Title: Adcy4, Adenylate cyclase type 4, Mus musculus

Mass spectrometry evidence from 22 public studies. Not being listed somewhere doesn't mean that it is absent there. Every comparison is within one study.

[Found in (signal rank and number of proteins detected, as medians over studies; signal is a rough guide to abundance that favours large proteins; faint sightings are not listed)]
* glomerular endothelial cells	#1200 of 4000 (1 study)
* bEnd.3 cells	#1800 of 5300 (2 studies, 1600 to 2000)
* kidney glomerulus	#3300 of 8800 (1 study)
* brain endothelial cells	#2700 of 5500 (3 studies, 1500 to 3800)
* mesangial cells	#2100 of 3500 (1 study)
* liver endothelial cells	#2400 of 4100 (1 study)
* lung	#3700 of 8500 (4 studies, 2300 to 4100)
* glomeruli	#4200 of 9700 (1 study)
* kidney	#3300 of 5100 (2 studies)
* liver sinusoidal endothelial cells	#4500 of 6500 (1 study)
* brown adipose tissue	#5200 of 7900 (1 study)
* visceral adipose tissue	#5800 of 8700 (1 study)
* subcutaneous adipose tissue	#5800 of 8700 (1 study)

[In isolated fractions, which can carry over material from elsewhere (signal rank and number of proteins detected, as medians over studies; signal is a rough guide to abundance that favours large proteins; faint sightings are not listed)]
* striatum, synaptosomes	#1100 of 7800 (1 study)
* brain endothelial cells, extracellular vesicles	#920 of 4900 (1 study)
* dermal microvascular endothelial cells, extracellular vesicles	#770 of 3300 (1 study)
* lung, nuclear extract	#2100 of 7400 (1 study)

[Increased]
* Ndufs4 knockout vs non-targeting control, in allograft tumors of mouse melanoma cells grown in C57BL/6 mice: 1.4× (n=4)

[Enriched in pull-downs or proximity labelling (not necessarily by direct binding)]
* FZD4-BioID pull-down vs GFP-BioID pull-down, in streptavidin pull-downs of V5-FZD4-BioID from mouse bEnd.3 brain endothelial cells vs streptavidin pull-downs of GFP-BioID from mouse bEnd.3 brain endothelial cells: 12× (n=2)

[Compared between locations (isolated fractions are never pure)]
* isolated brain endothelial cells vs full brain tissue, in Mus musculus: quantified only in Brain endothelial cells (n=4)
* lung vs liver, ZT10, in Mus musculus nuclear extract: quantified only in Lung ZT10 (n=3)
* mesangial cells vs endothelial cells, in Mus musculus: 2.8× lower (n=5)